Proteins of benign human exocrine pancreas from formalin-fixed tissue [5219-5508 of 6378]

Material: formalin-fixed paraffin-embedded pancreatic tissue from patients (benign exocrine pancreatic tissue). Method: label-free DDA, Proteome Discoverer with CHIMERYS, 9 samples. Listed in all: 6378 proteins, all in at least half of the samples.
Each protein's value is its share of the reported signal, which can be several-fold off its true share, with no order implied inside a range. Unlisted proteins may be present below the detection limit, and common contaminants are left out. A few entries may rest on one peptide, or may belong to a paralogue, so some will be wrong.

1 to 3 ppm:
{"gene": "AASS", "description": "Alpha-aminoadipic semialdehyde synthase, mitochondrial"}
{"gene": "ABCB10", "description": "ATP-binding cassette sub-family B member 10, mitochondrial"}
{"gene": "ACAN", "description": "Aggrecan core protein"}
{"gene": "ACOT11", "description": "Acyl-coenzyme A thioesterase 11"}
{"gene": "ADARB1", "description": "Double-stranded RNA-specific editase 1"}
{"gene": "ADGRL3", "description": "Adhesion G protein-coupled receptor L3"}
{"gene": "ADISSP", "description": "Adipose-secreted signaling protein"}
{"gene": "AGR3", "description": "Anterior gradient protein 3"}
{"gene": "AHCTF1", "description": "Protein ELYS"}
{"gene": "ALG12", "description": "Dol-P-Man:Man(7)GlcNAc(2)-PP-Dol alpha-1,6-mannosyltransferase"}
{"gene": "AMOT", "description": "Angiomotin"}
{"gene": "AMPH", "description": "Amphiphysin"}
{"gene": "ANKRD13A", "description": "Ankyrin repeat domain-containing protein 13A"}
{"gene": "ANXA10", "description": "Annexin A10"}
{"gene": "AP1S3", "description": "AP-1 complex subunit sigma-3"}
{"gene": "APOM", "description": "Apolipoprotein M"}
{"gene": "ARID1B", "description": "AT-rich interactive domain-containing protein 1B"}
{"gene": "ARL6", "description": "ADP-ribosylation factor-like protein 6"}
{"gene": "ARSB", "description": "Arylsulfatase B"}
{"gene": "ATCAY", "description": "Caytaxin"}
{"gene": "BAG1", "description": "BAG family molecular chaperone regulator 1"}
{"gene": "BAIAP2L1", "description": "BAR/IMD domain-containing adapter protein 2-like 1"}
{"gene": "BCL7C", "description": "B-cell CLL/lymphoma 7 protein family member C"}
{"gene": "BLTP2", "description": "Bridge-like lipid transfer protein family member 2"}
{"gene": "BMS1", "description": "Ribosome biogenesis protein BMS1 homolog"}
{"gene": "BOK", "description": "Bcl-2-related ovarian killer protein"}
{"gene": "BRD3", "description": "Bromodomain-containing protein 3"}
{"gene": "BTD", "description": "Biotinidase"}
{"gene": "C19orf25", "description": "UPF0449 protein C19orf25"}
{"gene": "C1orf198", "description": "Uncharacterized protein C1orf198"}
{"gene": "C1RL", "description": "Complement C1r subcomponent-like protein"}
{"gene": "CA5B", "description": "Carbonic anhydrase 5B, mitochondrial"}
{"gene": "CALB2", "description": "Calretinin"}
{"gene": "CASZ1", "description": "Zinc finger protein castor homolog 1"}
{"gene": "CBLN1", "description": "Cerebellin-1"}
{"gene": "CCDC127", "description": "Coiled-coil domain-containing protein 127"}
{"gene": "CD200", "description": "OX-2 membrane glycoprotein"}
{"gene": "CD248", "description": "Endosialin"}
{"gene": "CD2BP2", "description": "CD2 antigen cytoplasmic tail-binding protein 2"}
{"gene": "CD46", "description": "Membrane cofactor protein"}
{"gene": "CDC42EP3", "description": "Cdc42 effector protein 3"}
{"gene": "CDHR2", "description": "Cadherin-related family member 2"}
{"gene": "CDK17", "description": "Cyclin-dependent kinase 17"}
{"gene": "CDKN2C", "description": "Cyclin-dependent kinase 4 inhibitor C"}
{"gene": "CEACAM1", "description": "Cell adhesion molecule CEACAM1"}
{"gene": "CEACAM7", "description": "Cell adhesion molecule CEACAM7"}
{"gene": "CHM", "description": "Rab proteins geranylgeranyltransferase component A 1"}
{"gene": "CIAO2A", "description": "Cytosolic iron-sulfur assembly component 2A"}
{"gene": "CIAO3", "description": "Cytosolic iron-sulfur assembly component 3"}
{"gene": "CLC", "description": "Galectin-10"}
{"gene": "CLDN1", "description": "Claudin-1"}
{"gene": "CLDN5", "description": "Claudin-5"}
{"gene": "COL10A1", "description": "Collagen alpha-1(X) chain"}
{"gene": "COL5A1", "description": "Collagen alpha-1(V) chain"}
{"gene": "COQ3", "description": "Ubiquinone biosynthesis O-methyltransferase, mitochondrial"}
{"gene": "COX15", "description": "Heme A synthase COX15"}
{"gene": "CPNE2", "description": "Copine-2"}
{"gene": "CPSF3", "description": "Cleavage and polyadenylation specificity factor subunit 3"}
{"gene": "CRYBA2", "description": "Beta-crystallin A2"}
{"gene": "CRYBG1", "description": "Beta/gamma crystallin domain-containing protein 1"}
{"gene": "CSNK1E", "description": "Casein kinase I isoform epsilon"}
{"gene": "CWC27", "description": "Spliceosome-associated protein CWC27 homolog"}
{"gene": "DCC", "description": "Netrin receptor DCC"}
{"gene": "DGUOK", "description": "Deoxyguanosine kinase, mitochondrial"}
{"gene": "DHX36", "description": "ATP-dependent DNA/RNA helicase DHX36"}
{"gene": "DIPK2A", "description": "Divergent protein kinase domain 2A"}
{"gene": "DMXL1", "description": "DmX-like protein 1"}
{"gene": "DOHH", "description": "Deoxyhypusine hydroxylase"}
{"gene": "DPP6", "description": "A-type potassium channel modulatory protein DPP6"}
{"gene": "DST", "description": "Dystonin"}
{"gene": "DTX3L", "description": "E3 ubiquitin-protein ligase DTX3L"}
{"gene": "EGLN1", "description": "Egl nine homolog 1"}
{"gene": "ELMO3", "description": "Engulfment and cell motility protein 3"}
{"gene": "EPHB2", "description": "Ephrin type-B receptor 2"}
{"gene": "ERICH3", "description": "Glutamate-rich protein 3"}
{"gene": "ETFRF1", "description": "Electron transfer flavoprotein regulatory factor 1"}
{"gene": "EXOSC5", "description": "Exosome complex component RRP46"}
{"gene": "FAM120C", "description": "Constitutive coactivator of PPAR-gamma-like protein 2"}
{"gene": "FAM169A", "description": "Soluble lamin-associated protein of 75 kDa"}
{"gene": "FBXL20", "description": "F-box/LRR-repeat protein 20"}
{"gene": "FCHSD2", "description": "F-BAR and double SH3 domains protein 2"}
{"gene": "FGD5", "description": "FYVE, RhoGEF and PH domain-containing protein 5"}
{"gene": "FOXA2", "description": "Hepatocyte nuclear factor 3-beta"}
{"gene": "G6PC3", "description": "Glucose-6-phosphatase 3"}
{"gene": "GALNT16", "description": "Polypeptide N-acetylgalactosaminyltransferase 16"}
{"gene": "GAN", "description": "Gigaxonin"}
{"gene": "GDPD1", "description": "Lysophospholipase D GDPD1"}
{"gene": "GFER", "description": "FAD-linked sulfhydryl oxidase ALR"}
{"gene": "GGA1", "description": "ADP-ribosylation factor-binding protein GGA1"}
{"gene": "GGCX", "description": "Vitamin K-dependent gamma-carboxylase"}
{"gene": "GHRL", "description": "Appetite-regulating hormone"}
{"gene": "GOLGA7", "description": "Golgin subfamily A member 7"}
{"gene": "GON7", "description": "EKC/KEOPS complex subunit GON7"}
{"gene": "GPALPP1", "description": "GPALPP motifs-containing protein 1"}
{"gene": "GPN1", "description": "GPN-loop GTPase 1"}
{"gene": "GPRC5C", "description": "G-protein coupled receptor family C group 5 member C"}
{"gene": "GPX2", "description": "Glutathione peroxidase 2"}
{"gene": "GRWD1", "description": "Glutamate-rich WD repeat-containing protein 1"}
{"gene": "GTF2B", "description": "Transcription initiation factor IIB"}
{"gene": "HBG2", "description": "Hemoglobin subunit gamma-2"}
{"gene": "HDAC4", "description": "Histone deacetylase 4"}
{"gene": "HINT3", "description": "Adenosine 5'-monophosphoramidase HINT3"}
{"gene": "HLA-DPB1", "description": "HLA class II histocompatibility antigen, DP beta 1 chain"}
{"gene": "HLA-DQB1", "description": "HLA class II histocompatibility antigen, DQ beta 1 chain"}
{"gene": "HOOK2", "description": "Protein Hook homolog 2"}
{"gene": "HOXC4", "description": "Homeobox protein Hox-C4"}
{"gene": "HPF1", "description": "Histone PARylation factor 1"}
{"gene": "HPR", "description": "Haptoglobin-related protein"}
{"gene": "IFIT1B", "description": "Protein IFIT1 homolog B"}
{"gene": "IFT122", "description": "Intraflagellar transport protein 122 homolog"}
{"gene": "IGF2", "description": "Insulin-like growth factor 2"}
{"gene": "IGHV3-72", "description": "Immunoglobulin heavy variable 3-72"}
{"gene": "IGHV3-9", "description": "Immunoglobulin heavy variable 3-9"}
{"gene": "IGHV5-10-1", "description": "Immunoglobulin heavy variable 5-10-1"}
{"gene": "IGSF21", "description": "Immunoglobulin superfamily member 21"}
{"gene": "IPO13", "description": "Importin-13"}
{"gene": "IREB2", "description": "Iron-responsive element-binding protein 2"}
{"gene": "ITGA3", "description": "Integrin alpha-3"}
{"gene": "ITM2C", "description": "Integral membrane protein 2C"}
{"gene": "JAK1", "description": "Tyrosine-protein kinase JAK1"}
{"gene": "JSRP1", "description": "Junctional sarcoplasmic reticulum protein 1"}
{"gene": "KEAP1", "description": "Kelch-like ECH-associated protein 1"}
{"gene": "KIAA1191", "description": "Putative monooxygenase p33MONOX"}
{"gene": "LEO1", "description": "RNA polymerase-associated protein LEO1"}
{"gene": "LRRC41", "description": "Leucine-rich repeat-containing protein 41"}
{"gene": "LSM14B", "description": "Protein LSM14 homolog B"}
{"gene": "MALT1", "description": "Mucosa-associated lymphoid tissue lymphoma translocation protein 1"}
{"gene": "MBD1", "description": "Methyl-CpG-binding domain protein 1"}
{"gene": "MCM5", "description": "DNA replication licensing factor MCM5"}
{"gene": "MCM7", "description": "DNA replication licensing factor MCM7"}
{"gene": "MCTP2", "description": "Multiple C2 and transmembrane domain-containing protein 2"}
{"gene": "MDC1", "description": "Mediator of DNA damage checkpoint protein 1"}
{"gene": "MED20", "description": "Mediator of RNA polymerase II transcription subunit 20"}
{"gene": "MELTF", "description": "Melanotransferrin"}
{"gene": "MFSD6", "description": "Major facilitator superfamily domain-containing protein 6"}
{"gene": "MGAT3", "description": "Beta-1,4-mannosyl-glycoprotein 4-beta-N-acetylglucosaminyltransferase"}
{"gene": "MINK1", "description": "Misshapen-like kinase 1"}
{"gene": "MLST8", "description": "Target of rapamycin complex subunit LST8"}
{"gene": "MMP28", "description": "Matrix metalloproteinase-28"}
{"gene": "MMP7", "description": "Matrilysin"}
{"gene": "MOCS2", "description": "Molybdopterin synthase catalytic subunit"}
{"gene": "MPG", "description": "DNA-3-methyladenine glycosylase"}
{"gene": "MPPED2", "description": "Metallophosphoesterase MPPED2"}
{"gene": "MRPL16", "description": "Large ribosomal subunit protein uL16m"}
{"gene": "MRPL43", "description": "Large ribosomal subunit protein mL43"}
{"gene": "MRPL50", "description": "Large ribosomal subunit protein mL50"}
{"gene": "MRPL51", "description": "Large ribosomal subunit protein mL51"}
{"gene": "MRPL58", "description": "Large ribosomal subunit protein mL62"}
{"gene": "MTCL3", "description": "Microtubule cross-linking factor 3"}
{"gene": "MTFR1L", "description": "Mitochondrial fission regulator 1-like"}
{"gene": "MTG1", "description": "Mitochondrial ribosome-associated GTPase 1"}
{"gene": "MTMR7", "description": "Phosphatidylinositol-3-phosphate phosphatase MTMR7"}
{"gene": "MVD", "description": "Diphosphomevalonate decarboxylase"}
{"gene": "MX2", "description": "Interferon-induced GTP-binding protein Mx2"}
{"gene": "MYO1A", "description": "Unconventional myosin-Ia"}
{"gene": "NCF4", "description": "Neutrophil cytosol factor 4"}
{"gene": "NCKIPSD", "description": "NCK-interacting protein with SH3 domain"}
{"gene": "NFATC1", "description": "Nuclear factor of activated T-cells, cytoplasmic 1"}
{"gene": "NKX6-3", "description": "Homeobox protein Nkx-6.3"}
{"gene": "NME1", "description": "Nucleoside diphosphate kinase A"}
{"gene": "NME2P1", "description": "Putative nucleoside diphosphate kinase"}
{"gene": "NOB1", "description": "RNA-binding protein NOB1"}
{"gene": "NOL11", "description": "Nucleolar protein 11"}
{"gene": "NPDC1", "description": "Neural proliferation differentiation and control protein 1"}
{"gene": "NSUN4", "description": "5-cytosine rRNA methyltransferase NSUN4"}
{"gene": "NUFIP2", "description": "FMR1-interacting protein NUFIP2"}
{"gene": "OCC1", "description": "Overexpressed in colon carcinoma 1 protein"}
{"gene": "OSBPL10", "description": "Oxysterol-binding protein-related protein 10"}
{"gene": "P2RX4", "description": "P2X purinoceptor 4"}
{"gene": "P4HTM", "description": "Transmembrane prolyl 4-hydroxylase"}
{"gene": "PABIR1", "description": "PPP2R1A-PPP2R2A-interacting phosphatase regulator 1"}
{"gene": "PADI2", "description": "Protein-arginine deiminase type-2"}
{"gene": "PARG", "description": "Poly(ADP-ribose) glycohydrolase"}
{"gene": "PARL", "description": "Presenilin-associated rhomboid-like protein, mitochondrial"}
{"gene": "PBX1", "description": "Pre-B-cell leukemia transcription factor 1"}
{"gene": "PCDH7", "description": "Protocadherin-7"}
{"gene": "PDZD8", "description": "PDZ domain-containing protein 8"}
{"gene": "PGPEP1", "description": "Pyroglutamyl-peptidase 1"}
{"gene": "PHF10", "description": "PHD finger protein 10"}
{"gene": "PHYHIPL", "description": "Phytanoyl-CoA hydroxylase-interacting protein-like"}
{"gene": "PI4KB", "description": "Phosphatidylinositol 4-kinase beta"}
{"gene": "PIR", "description": "Pirin"}
{"gene": "PLCB1", "description": "1-phosphatidylinositol 4,5-bisphosphate phosphodiesterase beta-1"}
{"gene": "PLIN2", "description": "Perilipin-2"}
{"gene": "PNMT", "description": "Phenylethanolamine N-methyltransferase"}
{"gene": "POF1B", "description": "Protein POF1B"}
{"gene": "POLD1", "description": "DNA polymerase delta catalytic subunit"}
{"gene": "POP1", "description": "Ribonucleases P/MRP protein subunit POP1"}
{"gene": "PPHLN1", "description": "Periphilin-1"}
{"gene": "PPIP5K1", "description": "Inositol hexakisphosphate and diphosphoinositol-pentakisphosphate kinase 1"}
{"gene": "PPP1R21", "description": "Protein phosphatase 1 regulatory subunit 21"}
{"gene": "PPP3CC", "description": "Serine/threonine-protein phosphatase 2B catalytic subunit gamma isoform"}
{"gene": "PREPL", "description": "Prolyl endopeptidase-like"}
{"gene": "PRKCB", "description": "Protein kinase C beta type"}
{"gene": "PTEN", "description": "Phosphatidylinositol 3,4,5-trisphosphate 3-phosphatase and dual-specificity protein phosphatase PTEN"}
{"gene": "PTPRA", "description": "Receptor-type tyrosine-protein phosphatase alpha"}
{"gene": "PTPRG", "description": "Receptor-type tyrosine-protein phosphatase gamma"}
{"gene": "PUM3", "description": "Pumilio homolog 3"}
{"gene": "PWP2", "description": "Periodic tryptophan protein 2 homolog"}
{"gene": "QRSL1", "description": "Glutamyl-tRNA(Gln) amidotransferase subunit A, mitochondrial"}
{"gene": "RAB34", "description": "Ras-related protein Rab-34"}
{"gene": "RAB39B", "description": "Ras-related protein Rab-39B"}
{"gene": "RAB3IP", "description": "Rab-3A-interacting protein"}
{"gene": "RABGEF1", "description": "Rab5 GDP/GTP exchange factor"}
{"gene": "RAMAC", "description": "RNA guanine-N7 methyltransferase activating subunit"}
{"gene": "RASGRP1", "description": "RAS guanyl-releasing protein 1"}
{"gene": "RBM42", "description": "RNA-binding protein 42"}
{"gene": "RCC1L", "description": "RCC1-like G exchanging factor-like protein"}
{"gene": "RDH12", "description": "Retinol dehydrogenase 12"}
{"gene": "REEP3", "description": "Receptor expression-enhancing protein 3"}
{"gene": "REG4", "description": "Regenerating islet-derived protein 4"}
{"gene": "RERE", "description": "Arginine-glutamic acid dipeptide repeats protein"}
{"gene": "RHBDD2", "description": "Rhomboid domain-containing protein 2"}
{"gene": "RIMOC1", "description": "RAB7A-interacting MON1-CCZ1 complex subunit 1"}
{"gene": "RIPK1", "description": "Receptor-interacting serine/threonine-protein kinase 1"}
{"gene": "RNF113A", "description": "E3 ubiquitin-protein ligase RNF113A"}
{"gene": "RRP1", "description": "Ribosomal RNA processing protein 1 homolog A"}
{"gene": "S100P", "description": "Protein S100-P"}
{"gene": "SCAF4", "description": "SR-related and CTD-associated factor 4"}
{"gene": "SCO1", "description": "Protein SCO1 homolog, mitochondrial"}
{"gene": "SDCBP2", "description": "Syntenin-2"}
{"gene": "SERINC1", "description": "Serine incorporator 1"}
{"gene": "SERPINB2", "description": "Plasminogen activator inhibitor 2"}
{"gene": "SHBG", "description": "Sex hormone-binding globulin"}
{"gene": "SHFL", "description": "Shiftless antiviral inhibitor of ribosomal frameshifting protein"}
{"gene": "SIGIRR", "description": "Single Ig IL-1-related receptor"}
{"gene": "SLC14A1", "description": "Urea transporter 1"}
{"gene": "SLC16A4", "description": "Monocarboxylate transporter 5"}
{"gene": "SLC25A32", "description": "Solute carrier family 25 member 32"}
{"gene": "SLC25A40", "description": "Mitochondrial glutathione transporter SLC25A40"}
{"gene": "SLC25A42", "description": "Mitochondrial coenzyme A transporter SLC25A42"}
{"gene": "SLC29A1", "description": "Equilibrative nucleoside transporter 1"}
{"gene": "SLC30A5", "description": "Proton-coupled zinc antiporter SLC30A5"}
{"gene": "SLC46A3", "description": "Lysosomal proton-coupled steroid conjugate and bile acid symporter SLC46A3"}
{"gene": "SLC49A4", "description": "Solute carrier family 49 member 4"}
{"gene": "SLC4A10", "description": "Sodium-driven chloride bicarbonate exchanger"}
{"gene": "SLC7A1", "description": "High affinity cationic amino acid transporter 1"}
{"gene": "SMARCB1", "description": "SWI/SNF-related matrix-associated actin-dependent regulator of chromatin subfamily B member 1"}
{"gene": "SMG8", "description": "Nonsense-mediated mRNA decay factor SMG8"}
{"gene": "SORCS2", "description": "VPS10 domain-containing receptor SorCS2"}
{"gene": "SP3", "description": "Transcription factor Sp3"}
{"gene": "SPINT1", "description": "Kunitz-type protease inhibitor 1"}
{"gene": "SPTBN4", "description": "Spectrin beta chain, non-erythrocytic 4"}
{"gene": "STARD3", "description": "StAR-related lipid transfer protein 3"}
{"gene": "STBD1", "description": "Starch-binding domain-containing protein 1"}
{"gene": "STK11IP", "description": "Serine/threonine-protein kinase 11-interacting protein"}
{"gene": "STK38", "description": "Serine/threonine-protein kinase 38"}
{"gene": "STX3", "description": "Syntaxin-3"}
{"gene": "SUMO2", "description": "Small ubiquitin-related modifier 2"}
{"gene": "SYBU", "description": "Syntabulin"}
{"gene": "SYNRG", "description": "Synergin gamma"}
{"gene": "TBC1D10A", "description": "TBC1 domain family member 10A"}
{"gene": "TBC1D10B", "description": "TBC1 domain family member 10B"}
{"gene": "TBC1D2", "description": "TBC1 domain family member 2A"}
{"gene": "TBP", "description": "TATA-box-binding protein"}
{"gene": "TCTN3", "description": "Tectonic-3"}
{"gene": "TIMM10B", "description": "Mitochondrial import inner membrane translocase subunit Tim10 B"}
{"gene": "TMEM126B", "description": "Complex I assembly factor TMEM126B, mitochondrial"}
{"gene": "TMEM128", "description": "Transmembrane protein 128"}
{"gene": "TNR", "description": "Tenascin-R"}
{"gene": "TOX4", "description": "TOX high mobility group box family member 4"}
{"gene": "TRAF6", "description": "TNF receptor-associated factor 6"}
{"gene": "TRAPPC13", "description": "Trafficking protein particle complex subunit 13"}
{"gene": "TRIM2", "description": "Tripartite motif-containing protein 2"}
{"gene": "TRIO", "description": "Triple functional domain protein"}
{"gene": "TRPT1", "description": "tRNA 2'-phosphotransferase 1"}
{"gene": "TSPAN9", "description": "Tetraspanin-9"}
{"gene": "TSR2", "description": "Pre-rRNA-processing protein TSR2 homolog"}
{"gene": "TTC19", "description": "Tetratricopeptide repeat protein 19, mitochondrial"}
{"gene": "TTC7B", "description": "Tetratricopeptide repeat protein 7B"}
{"gene": "TXLNG", "description": "Gamma-taxilin"}
{"gene": "UBE4B", "description": "Ubiquitin conjugation factor E4 B"}
{"gene": "UBIAD1", "description": "UbiA prenyltransferase domain-containing protein 1"}
{"gene": "UBR1", "description": "E3 ubiquitin-protein ligase UBR1"}
{"gene": "UBR7", "description": "Putative E3 ubiquitin-protein ligase UBR7"}
{"gene": "UPRT", "description": "Uracil phosphoribosyltransferase homolog"}
{"gene": "URI1", "description": "Unconventional prefoldin RPB5 interactor 1"}
{"gene": "USP6NL", "description": "USP6 N-terminal-like protein"}
{"gene": "VAMP4", "description": "Vesicle-associated membrane protein 4"}
{"gene": "VAMP7", "description": "Vesicle-associated membrane protein 7"}
{"gene": "VEZT", "description": "Vezatin"}
{"gene": "VMA22", "description": "Vacuolar ATPase assembly protein VMA22"}
{"gene": "WAS", "description": "Actin nucleation-promoting factor WAS"}
{"gene": "WASHC3", "description": "WASH complex subunit 3"}
{"gene": "WDR36", "description": "WD repeat-containing protein 36"}
{"gene": "WDR48", "description": "WD repeat-containing protein 48"}
{"gene": "WNT6", "description": "Protein Wnt-6"}
{"gene": "ZC3HC1", "description": "Zinc finger C3HC-type protein 1"}
{"gene": "ZKSCAN1", "description": "Zinc finger protein with KRAB and SCAN domains 1"}
{"gene": "ZMYND8", "description": "MYND-type zinc finger-containing chromatin reader ZMYND8"}